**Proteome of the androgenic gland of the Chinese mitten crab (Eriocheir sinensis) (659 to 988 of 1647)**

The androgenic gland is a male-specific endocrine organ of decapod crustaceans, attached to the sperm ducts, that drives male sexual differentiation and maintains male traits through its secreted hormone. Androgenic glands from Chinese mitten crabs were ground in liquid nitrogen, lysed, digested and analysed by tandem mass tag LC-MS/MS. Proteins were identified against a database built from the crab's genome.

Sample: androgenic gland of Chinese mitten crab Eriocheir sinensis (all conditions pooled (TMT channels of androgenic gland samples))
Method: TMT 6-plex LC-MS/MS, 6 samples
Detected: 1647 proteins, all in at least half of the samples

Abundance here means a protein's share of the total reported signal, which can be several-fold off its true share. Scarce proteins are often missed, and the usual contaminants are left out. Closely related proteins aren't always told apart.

Id	Protein name	Organism	Share (%)
yars	TyrosinetRNA ligase, cytoplasmic	Xenopus tropicalis	0.044
CCG065414.1	Verrucotoxin subunit beta	Synanceia verrucosa	0.043
EFTUD2	116 kDa U5 small nuclear ribonucleoprotein component	Gallus gallus	0.043
Wdr5	WD repeat-containing protein 5	Rattus norvegicus	0.043
VPS13C	Vacuolar protein sorting-associated protein 13C	Homo sapiens	0.043
SMARCC2	SWI/SNF complex subunit SMARCC2	Homo sapiens	0.043
se	Pyrimidodiazepine synthase	Drosophila melanogaster	0.043
CCG024140.1	Ras-like protein	Artemia salina	0.043
128up	GTP-binding protein 128up	Drosophila melanogaster	0.043
ETFA	Electron transfer flavoprotein subunit alpha, mitochondrial	Homo sapiens	0.043
Huwe1	E3 ubiquitin-protein ligase HUWE1	Mus musculus	0.043
CCG063908.1	Bifunctional 3-phosphoadenosine 5-phosphosulfate synthase	Urechis caupo	0.043
SARS	SerinetRNA ligase, cytoplasmic	Cricetulus griseus	0.043
CCG044824.1			0.043
Mettl24	Methyltransferase-like protein 24	Rattus norvegicus	0.043
SEC24C	Protein transport protein Sec24C	Homo sapiens	0.043
AGAP006459	Protein translation factor SUI1 homolog	Anopheles gambiae	0.043
CCG042001.1	Apolipophorins	Locusta migratoria	0.043
CCG045044.1	Dihydropyrimidine dehydrogenase		0.042
CCG038983.1			0.042
LMAN1	Protein ERGIC-53	Homo sapiens	0.042
CCG026943.2			0.042
Ero1L	Ero1-like protein	Drosophila melanogaster	0.042
SFPQ	Splicing factor, proline- and glutamine-rich	Homo sapiens	0.042
copz-1	Probable coatomer subunit zeta	Caenorhabditis elegans	0.042
Sugt1	Protein SGT1 homolog	Rattus norvegicus	0.042
RpL32	60S ribosomal protein L32	Spodoptera frugiperda	0.042
cops2	COP9 signalosome complex subunit 2	Danio rerio	0.041
Lancl2	LanC-like protein 2	Mus musculus	0.041
PLEC	Plectin	Cricetulus griseus	0.041
GPT	Alanine aminotransferase 1	Homo sapiens	0.041
Nedd4	E3 ubiquitin-protein ligase Nedd-4	Drosophila melanogaster	0.041
Rad23b	UV excision repair protein RAD23 homolog B	Rattus norvegicus	0.041
HNRNP	Heterogeneous nuclear ribonucleoprotein A1, A2/B1 homolog	Schistocerca americana	0.041
CadN	Neural-cadherin	Drosophila melanogaster	0.041
SCCPDH	Saccharopine dehydrogenase-like oxidoreductase	Homo sapiens	0.041
Gk	Glycerol kinase	Rattus norvegicus	0.041
nup93	Nuclear pore complex protein Nup93	Xenopus tropicalis	0.041
SGTA	Small glutamine-rich tetratricopeptide repeat-containing protein alpha	Homo sapiens	0.041
cdk5	Cyclin-dependent-like kinase 5	Xenopus laevis	0.041
Fanci	Fanconi anemia group I protein homolog	Mus musculus	0.041
eRF1	Eukaryotic peptide chain release factor subunit 1	Drosophila melanogaster	0.04
Sergef	Secretion-regulating guanine nucleotide exchange factor	Mus musculus	0.04
Erap1	Endoplasmic reticulum aminopeptidase 1	Rattus norvegicus	0.04
CRAT	Carnitine O-acetyltransferase	Columba livia	0.04
NUP160	Nuclear pore complex protein Nup160	Homo sapiens	0.04
TBC1D15	TBC1 domain family member 15	Homo sapiens	0.04
Got2	Aspartate aminotransferase, mitochondrial	Mus musculus	0.04
Ccdc6	Coiled-coil domain-containing protein 6	Mus musculus	0.04
sae1	SUMO-activating enzyme subunit 1	Xenopus tropicalis	0.04
AHNAK	Neuroblast differentiation-associated protein AHNAK	Homo sapiens	0.04
UPF1	Regulator of nonsense transcripts 1	Homo sapiens	0.04
Uso1	General vesicular transport factor p115	Mus musculus	0.04
v1g163572	Eukaryotic translation initiation factor 3 subunit E	Nematostella vectensis	0.04
SLC25A11	Mitochondrial 2-oxoglutarate/malate carrier protein	Homo sapiens	0.04
DDX3X	ATP-dependent RNA helicase DDX3X	Homo sapiens	0.04
Pdia5	Protein disulfide-isomerase A5	Rattus norvegicus	0.04
Grn	Granulins	Mus musculus	0.039
CCG031801.1	Tropomyosin	Charybdis feriata	0.039
Pdcd2	Programmed cell death protein 2	Mus musculus	0.039
Dnajc2	DnaJ homolog subfamily C member 2	Rattus norvegicus	0.039
Ehd2	EH domain-containing protein 2	Mus musculus	0.039
Ssr3	Translocon-associated protein subunit gamma	Rattus norvegicus	0.039
CCG066037.2	Ryncolin-4	Cerberus rynchops	0.039
eif3g	Eukaryotic translation initiation factor 3 subunit G	Danio rerio	0.039
Tmed7	Transmembrane emp24 domain-containing protein 7	Rattus norvegicus	0.039
uba5	Ubiquitin-like modifier-activating enzyme 5	Xenopus tropicalis	0.039
SCCPDH	Saccharopine dehydrogenase-like oxidoreductase	Pongo abelii	0.039
CaMKII	Calcium/calmodulin-dependent protein kinase type II alpha chain	Drosophila melanogaster	0.039
Cryaa	Alpha-crystallin A chain	Mus musculus	0.039
CCG073658.1	uncharacterized protein LOC105347460 isoform X1		0.039
Prpf8	Pre-mRNA-processing-splicing factor 8	Mus musculus	0.039
Aldh9a1	4-trimethylaminobutyraldehyde dehydrogenase	Rattus norvegicus	0.039
Ube2l3	Ubiquitin-conjugating enzyme E2 L3	Mus musculus	0.039
Adarb1	Double-stranded RNA-specific editase 1	Rattus norvegicus	0.039
SF1	Splicing factor 1	Homo sapiens	0.039
cpsf5	Cleavage and polyadenylation specificity factor subunit 5	Xenopus laevis	0.039
Rragc	Ras-related GTP-binding protein C	Mus musculus	0.039
AP1G1	AP-1 complex subunit gamma-1	Homo sapiens	0.038
DXO	Decapping and exoribonuclease protein	Homo sapiens	0.038
Tln1	Talin-1	Mus musculus	0.038
RpL8	60S ribosomal protein L8	Anopheles gambiae	0.038
UBASH3B	Ubiquitin-associated and SH3 domain-containing protein B	Homo sapiens	0.038
inx1	Innexin inx1	Schistocerca americana	0.038
hddc2	HD domain-containing protein 2	Xenopus laevis	0.038
ACE	Angiotensin-converting enzyme	Gallus gallus	0.038
BLMH	Bleomycin hydrolase	Gallus gallus	0.038
WBP2	WW domain-binding protein 2	Homo sapiens	0.038
TMED2	Transmembrane emp24 domain-containing protein 2	Cricetulus griseus	0.038
Scrib	Protein scribble homolog	Mus musculus	0.038
lce	Low choriolytic enzyme	Oryzias latipes	0.038
Upb1	Beta-ureidopropionase	Mus musculus	0.038
Gcn1	eIF-2-alpha kinase activator GCN1	Mus musculus	0.037
l(2)efl	Protein lethal(2)essential for life	Drosophila melanogaster	0.037
New062546.1			0.037
CAPRIN2	Caprin-2	Homo sapiens	0.037
hsdl2	Hydroxysteroid dehydrogenase-like protein 2	Danio rerio	0.037
PFDN2	Prefoldin subunit 2	Homo sapiens	0.037
PPP2CB	Serine/threonine-protein phosphatase 2A catalytic subunit beta isoform	Oryctolagus cuniculus	0.037
brm	ATP-dependent helicase brm	Drosophila melanogaster	0.037
sec23a	Protein transport protein Sec23A	Xenopus tropicalis	0.037
New046627.1			0.037
sec31a	Protein transport protein Sec31A	Danio rerio	0.037
cdkr-3	CDK5RAP3-like protein	Caenorhabditis elegans	0.037
TNT	Troponin T	Periplaneta americana	0.037
LETM1	LETM1 and EF-hand domain-containing protein 1, mitochondrial	Gallus gallus	0.036
ACCSL	Probable inactive 1-aminocyclopropane-1-carboxylate synthase-like protein 2	Homo sapiens	0.036
lsm14b	Protein LSM14 homolog B	Xenopus tropicalis	0.036
Echs1	Enoyl-CoA hydratase, mitochondrial	Rattus norvegicus	0.036
saraf	Store-operated calcium entry-associated regulatory factor	Xenopus laevis	0.036
Tceb1	Transcription elongation factor B polypeptide 1	Rattus norvegicus	0.036
New048487.1			0.036
ATP5L	ATP synthase subunit g, mitochondrial	Pongo abelii	0.036
cct-2	T-complex protein 1 subunit beta	Caenorhabditis elegans	0.036
Dcp1b	mRNA-decapping enzyme 1B	Mus musculus	0.036
NRDC	Nardilysin	Homo sapiens	0.036
ANGPT1	Angiopoietin-1	Homo sapiens	0.036
col2a1	Collagen alpha-1(II) chain	Xenopus laevis	0.036
Anxa5	Annexin A5	Mus musculus	0.036
MGST1	Microsomal glutathione S-transferase 1	Homo sapiens	0.036
CCG001292.1	Actin-binding LIM protein 1		0.036
SRRM3	Serine/arginine repetitive matrix protein 3	Homo sapiens	0.036
Grhpr	Glyoxylate reductase/hydroxypyruvate reductase	Mus musculus	0.036
PURA	Transcriptional activator protein Pur-alpha	Homo sapiens	0.036
CCG057895.1	Bis(5-nucleosyl)-tetraphosphatase		0.035
CCG071547.2	Phosphoenolpyruvate carboxykinase, cytosolic		0.035
UFL1	E3 UFM1-protein ligase 1	Macaca fascicularis	0.035
alpha-Cat	Catenin alpha	Drosophila melanogaster	0.035
CCG029129.1	Histone H5	Gallus gallus	0.035
CCG016905.1	Succinate dehydrogenase		0.035
Pla2g6	85/88 kDa calcium-independent phospholipase A2	Rattus norvegicus	0.035
art-1	Probable very-long-chain enoyl-CoA reductase art-1	Caenorhabditis elegans	0.035
USP47	Ubiquitin carboxyl-terminal hydrolase 47	Gallus gallus	0.035
CCG044653.1	Beta-1,3-glucan-binding protein	Penaeus monodon	0.035
Ocrl	Inositol polyphosphate 5-phosphatase OCRL-1	Rattus norvegicus	0.035
Uchl5	Ubiquitin carboxyl-terminal hydrolase isozyme L5	Mus musculus	0.034
HSD17B4	Peroxisomal multifunctional enzyme type 2	Homo sapiens	0.034
TOP3B	DNA topoisomerase 3-beta-1	Homo sapiens	0.034
Msh2	DNA mismatch repair protein Msh2	Mus musculus	0.034
megf10	Multiple epidermal growth factor-like domains protein 10	Xenopus tropicalis	0.034
STT3B	Dolichyl-diphosphooligosaccharideprotein glycosyltransferase subunit STT3B	Homo sapiens	0.034
New064875.1	Nucleoplasmin-like protein ANO39	Patiria pectinifera	0.034
CPIJ010525	Eukaryotic translation initiation factor 3 subunit M	Culex quinquefasciatus	0.034
SKIV2L	Helicase SKI2W	Homo sapiens	0.034
CCG082220.3	Troponin I	Astacus leptodactylus	0.034
D10Jhu81e	ES1 protein homolog, mitochondrial	Mus musculus	0.034
H3F3C	Histone H3.3C	Homo sapiens	0.034
Naalad2	N-acetylated-alpha-linked acidic dipeptidase 2	Mus musculus	0.034
GBF1	Golgi-specific brefeldin A-resistance guanine nucleotide exchange factor 1	Homo sapiens	0.034
Pcyt1b	Choline-phosphate cytidylyltransferase B	Rattus norvegicus	0.034
impdh1b	Inosine-5-monophosphate dehydrogenase 1b	Danio rerio	0.034
CEL	Bile salt-activated lipase	Homo sapiens	0.034
ARCN1	Coatomer subunit delta	Pongo abelii	0.034
CCG065783.1	Guanine nucleotide-binding protein G(o) subunit alpha	Locusta migratoria	0.034
Nme7	Nucleoside diphosphate kinase 7	Rattus norvegicus	0.033
UBXN6	UBX domain-containing protein 6	Homo sapiens	0.033
Gapvd1	GTPase-activating protein and VPS9 domain-containing protein 1	Mus musculus	0.033
CCG014546.1			0.033
ATP2B3	Plasma membrane calcium-transporting ATPase 3	Homo sapiens	0.033
Ppp2r1a	Serine/threonine-protein phosphatase 2A 65 kDa regulatory subunit A alpha isoform	Mus musculus	0.033
CG4692	Putative ATP synthase subunit f, mitochondrial	Drosophila melanogaster	0.033
FeCh	Ferrochelatase, mitochondrial	Drosophila melanogaster	0.033
Tim9a	Mitochondrial import inner membrane translocase subunit Tim9	Drosophila melanogaster	0.033
mars	MethioninetRNA ligase, cytoplasmic	Xenopus laevis	0.033
Fmr1	Synaptic functional regulator FMR1	Drosophila melanogaster	0.033
New040260.1	Bifunctional 3-phosphoadenosine 5-phosphosulfate synthase	Urechis caupo	0.033
FEN1	Flap endonuclease 1	Nematostella vectensis	0.033
Ptgr1	Prostaglandin reductase 1	Cavia porcellus	0.033
ME1	NADP-dependent malic enzyme	Anas platyrhynchos	0.033
HYOU1	Hypoxia up-regulated protein 1	Cricetulus griseus	0.033
CCG059337.1	Phosphatidylethanolamine-binding protein PEBP domain containing protein		0.033
CCG083095.1	Glutamine synthetase	Panulirus argus	0.033
Alyref2	Aly/REF export factor 2	Mus musculus	0.033
Prpf6	Pre-mRNA-processing factor 6	Mus musculus	0.033
kyat3	Kynurenineoxoglutarate transaminase 3	Danio rerio	0.033
ANK3	Ankyrin-3	Homo sapiens	0.033
NAE1	NEDD8-activating enzyme E1 regulatory subunit	Homo sapiens	0.033
CCG045043.1	putative glutamate synthase		0.033
ATOX1	Copper transport protein ATOX1	Canis lupus	0.032
ppp4c	Serine/threonine-protein phosphatase 4 catalytic subunit	Xenopus tropicalis	0.032
Kif11	Kinesin-like protein KIF11	Mus musculus	0.032
EH1	Juvenile hormone epoxide hydrolase 1	Ctenocephalides felis	0.032
Vamp7	Vesicle-associated membrane protein 7	Mus musculus	0.032
MGAM	Maltase-glucoamylase, intestinal	Homo sapiens	0.032
Gpat4	Glycerol-3-phosphate acyltransferase 4	Mus musculus	0.032
New019615.1	Cuticle protein AM/CP1114	Cancer pagurus	0.032
Slc9a3r1	Na(+)/H(+) exchange regulatory cofactor NHE-RF1	Mus musculus	0.032
PMM2	Phosphomannomutase 2	Macaca fascicularis	0.032
wdr48	WD repeat-containing protein 48	Xenopus tropicalis	0.032
O-fut1	GDP-fucose protein O-fucosyltransferase 1	Drosophila melanogaster	0.032
Chp1	Calcineurin B homologous protein 1	Rattus norvegicus	0.032
F40A3.3	Phosphatidylethanolamine-binding protein homolog F40A3.3	Caenorhabditis elegans	0.032
Ube2n	Ubiquitin-conjugating enzyme E2 N	Mus musculus	0.032
IPO5	Importin-5	Homo sapiens	0.032
CCG076554.1	V-type proton ATPase subunit G	Manduca sexta	0.032
pcca-1	Propionyl-CoA carboxylase alpha chain, mitochondrial	Caenorhabditis elegans	0.032
Anp32a	Acidic leucine-rich nuclear phosphoprotein 32 family member A	Drosophila melanogaster	0.032
hyou1	Hypoxia up-regulated protein 1	Xenopus laevis	0.031
cops6	COP9 signalosome complex subunit 6	Xenopus laevis	0.031
CANX	Calnexin	Canis lupus	0.031
DHRS11	Dehydrogenase/reductase SDR family member 11	Gallus gallus	0.031
ACAT2	Acetyl-CoA acetyltransferase, cytosolic	Homo sapiens	0.031
CCG067445.1			0.031
TMOD1	Tropomodulin-1	Homo sapiens	0.031
New078280.1			0.031
b4gat1	Beta-1,4-glucuronyltransferase 1	Danio rerio	0.031
ZNF25	Zinc finger protein 25	Homo sapiens	0.031
Glo1	Lactoylglutathione lyase	Rattus norvegicus	0.031
FRYL	Protein furry homolog-like	Homo sapiens	0.031
ACAC	Acetyl-CoA carboxylase	Gallus gallus	0.031
Zfr	Zinc finger RNA-binding protein	Mus musculus	0.031
Trap1	Heat shock protein 75 kDa, mitochondrial	Mus musculus	0.031
RPN1	Dolichyl-diphosphooligosaccharideprotein glycosyltransferase subunit 1	Pongo abelii	0.031
RpS23	40S ribosomal protein S23	Spodoptera frugiperda	0.031
CCG019725.1			0.03
rcc2	Protein RCC2 homolog	Danio rerio	0.03
chmp4b	Charged multivesicular body protein 4b	Xenopus laevis	0.03
CCG064862.1	Chymotrypsin BI	Litopenaeus vannamei	0.03
eIF-2alpha	Eukaryotic translation initiation factor 2 subunit 1	Drosophila melanogaster	0.03
CPIJ005690	ATPase ASNA1 homolog	Culex quinquefasciatus	0.03
rps24	40S ribosomal protein S24	Takifugu rubripes	0.03
RPL21	60S ribosomal protein L21	Homo sapiens	0.03
CCG011665.1	NADH dehydrogenase		0.03
inx2	Innexin inx2	Schistocerca americana	0.03
Ca4	Carbonic anhydrase 4	Rattus norvegicus	0.03
Txlna	Alpha-taxilin	Mus musculus	0.03
VPS26B	Vacuolar protein sorting-associated protein 26B	Homo sapiens	0.03
arl8ba	ADP-ribosylation factor-like protein 8B-A	Danio rerio	0.03
CCG044470.1	NADH dehydrogenase		0.03
TAOK3	Serine/threonine-protein kinase TAO3	Homo sapiens	0.03
LPP	Lipoma-preferred partner homolog	Gallus gallus	0.03
rpl31	60S ribosomal protein L31	Paralichthys olivaceus	0.03
PDS5B	Sister chromatid cohesion protein PDS5 homolog B	Gallus gallus	0.03
CCG013058.1			0.03
Gldc	Glycine dehydrogenase (decarboxylating), mitochondrial	Mus musculus	0.03
Mpp6	MAGUK p55 subfamily member 6	Mus musculus	0.03
New084411.1			0.03
PLXNA4	Plexin-A4	Homo sapiens	0.03
aldh4a1	Delta-1-pyrroline-5-carboxylate dehydrogenase, mitochondrial	Danio rerio	0.03
br	Broad-complex core protein isoform 6	Drosophila melanogaster	0.03
Sqstm1	Sequestosome-1	Mus musculus	0.029
CCG003367.1	Plasticin	Carassius auratus	0.029
Ahcyl1	Adenosylhomocysteinase 2	Rattus norvegicus	0.029
CG5021	Uncharacterized Golgi apparatus membrane protein-like protein CG5021	Drosophila melanogaster	0.029
EML1	Echinoderm microtubule-associated protein-like 1	Homo sapiens	0.029
sf3b3	Splicing factor 3B subunit 3	Danio rerio	0.029
metap1	Methionine aminopeptidase 1	Xenopus laevis	0.029
Srprb	Signal recognition particle receptor subunit beta	Mus musculus	0.029
MAGT1	Magnesium transporter protein 1	Gallus gallus	0.029
CCG018400.1	Myosin regulatory light chain 2	Bombyx mori	0.029
CCG073306.3			0.029
Was	Wiskott-Aldrich syndrome protein homolog	Mus musculus	0.029
MYEF2	Myelin expression factor 2	Homo sapiens	0.029
New039236.1			0.029
NFS1	Cysteine desulfurase, mitochondrial	Pongo abelii	0.029
CCG028818.1	Sorting nexin-32		0.029
AGPAT5	1-acyl-sn-glycerol-3-phosphate acyltransferase epsilon	Homo sapiens	0.029
Cptp	Ceramide-1-phosphate transfer protein	Rattus norvegicus	0.028
CCG041057.1	uncharacterized protein LOC107077086 isoform X1		0.028
Ttn	Titin	Mus musculus	0.028
Prps1	Ribose-phosphate pyrophosphokinase 1	Rattus norvegicus	0.028
T05H10.6	Probable pyruvate dehydrogenase E1 component subunit alpha, mitochondrial	Caenorhabditis elegans	0.028
PIK3R4	Phosphoinositide 3-kinase regulatory subunit 4	Homo sapiens	0.028
Eif2s2	Eukaryotic translation initiation factor 2 subunit 2	Mus musculus	0.028
Rpa2	Replication protein A 32 kDa subunit	Mus musculus	0.028
dpa	DNA replication licensing factor MCM4	Drosophila melanogaster	0.028
Sur-8	Leucine-rich repeat protein soc-2 homolog	Culex quinquefasciatus	0.028
RPL35A	60S ribosomal protein L35a	Pongo abelii	0.028
Pfas	Phosphoribosylformylglycinamidine synthase	Mus musculus	0.028
SNX12	Sorting nexin-12	Homo sapiens	0.028
Adk2	Adenylate kinase	Drosophila yakuba	0.028
CCG039399.1	15-hydroxyprostaglandin dehydrogenase		0.028
Trappc4	Trafficking protein particle complex subunit 4	Mus musculus	0.028
RpII215	DNA-directed RNA polymerase II subunit RPB1	Drosophila melanogaster	0.028
STS	Steryl-sulfatase	Homo sapiens	0.028
Nop60B	H/ACA ribonucleoprotein complex subunit 4	Drosophila melanogaster	0.028
Ndufa4	Cytochrome c oxidase subunit NDUFA4	Mus musculus	0.028
COX6B1	Cytochrome c oxidase subunit 6B1	Pongo abelii	0.028
NPEPPS	Puromycin-sensitive aminopeptidase	Homo sapiens	0.028
DHX36	ATP-dependent RNA helicase DHX36	Homo sapiens	0.028
ETHE1	Persulfide dioxygenase ETHE1, mitochondrial	Homo sapiens	0.028
Rer1	Protein RER1	Rattus norvegicus	0.028
PSMA1	Proteasome subunit alpha type-1	Homo sapiens	0.028
Nrx-IV	Neurexin-4	Drosophila melanogaster	0.028
PBRM1	Protein polybromo-1	Homo sapiens	0.028
ddx42	ATP-dependent RNA helicase DDX42	Xenopus laevis	0.027
Impad1	Inositol monophosphatase 3	Mus musculus	0.027
CCT8	T-complex protein 1 subunit theta	Macaca fascicularis	0.027
CtBP	C-terminal-binding protein	Drosophila melanogaster	0.027
CG12084	Protein zer-1 homolog	Drosophila melanogaster	0.027
XYLB	Xylulose kinase	Homo sapiens	0.027
CG2145	Poly(U)-specific endoribonuclease homolog	Drosophila melanogaster	0.027
ZMPSTE24	CAAX prenyl protease 1 homolog	Homo sapiens	0.027
CCG035487.1	Succinate dehydrogenase		0.027
EMC1	ER membrane protein complex subunit 1	Gallus gallus	0.027
cmk-1	Calcium/calmodulin-dependent protein kinase type 1	Caenorhabditis elegans	0.027
RNLS	Renalase	Homo sapiens	0.027
ATPsynCf6	ATP synthase-coupling factor 6, mitochondrial	Drosophila melanogaster	0.027
STOML2	Stomatin-like protein 2, mitochondrial	Homo sapiens	0.027
Pzp	Pregnancy zone protein	Mus musculus	0.027
CCG052336.1	40S ribosomal protein SA	Bombyx mori	0.027
AVL9	Late secretory pathway protein AVL9 homolog	Pongo abelii	0.027
Sf3a3	Splicing factor 3A subunit 3	Mus musculus	0.027
Nca	Neurocalcin homolog	Drosophila melanogaster	0.027
EIF3B	Eukaryotic translation initiation factor 3 subunit B	Homo sapiens	0.027
Tim8	Mitochondrial import inner membrane translocase subunit Tim8	Drosophila melanogaster	0.026
GTPBP4	Nucleolar GTP-binding protein 1	Homo sapiens	0.026
Sh3glb1	Endophilin-B1	Mus musculus	0.026
Srp19	Signal recognition particle 19 kDa protein	Drosophila melanogaster	0.026
hddc3	Guanosine-3,5-bis(diphosphate) 3-pyrophosphohydrolase MESH1	Xenopus tropicalis	0.026
P3H1	Prolyl 3-hydroxylase 1	Homo sapiens	0.026
CYP6K1	Cytochrome P450 6k1	Blattella germanica	0.026
ccdc124	Coiled-coil domain-containing protein 124	Xenopus tropicalis	0.026
lrrc57	Leucine-rich repeat-containing protein 57	Xenopus laevis	0.026
bub3	Mitotic checkpoint protein BUB3	Xenopus laevis	0.026
CCG066719.1	uncharacterized protein LOC107265649		0.026
CPNE9	Copine-9	Homo sapiens	0.026
nrv2	Sodium/potassium-transporting ATPase subunit beta-2	Drosophila melanogaster	0.026
snRNP-U1-70K	U1 small nuclear ribonucleoprotein 70 kDa	Drosophila melanogaster	0.026
su(f)	Protein suppressor of forked	Drosophila melanogaster	0.026
Crk	Adapter molecule Crk	Drosophila melanogaster	0.026
pin4	Peptidyl-prolyl cis-trans isomerase NIMA-interacting 4	Danio rerio	0.026
snu13	NHP2-like protein 1	Xenopus tropicalis	0.025
CCG000739.1	NADH dehydrogenase		0.025
tuba	Tubulin alpha chain	Xenopus laevis	0.025
hgo	Homogentisate 1,2-dioxygenase	Drosophila melanogaster	0.025
Usp39	U4/U6.U5 tri-snRNP-associated protein 2	Mus musculus	0.025
rpl18a	60S ribosomal protein L18a	Danio rerio	0.025
Pdcd10	Programmed cell death protein 10	Rattus norvegicus	0.025
Bin1	Myc box-dependent-interacting protein 1	Rattus norvegicus	0.025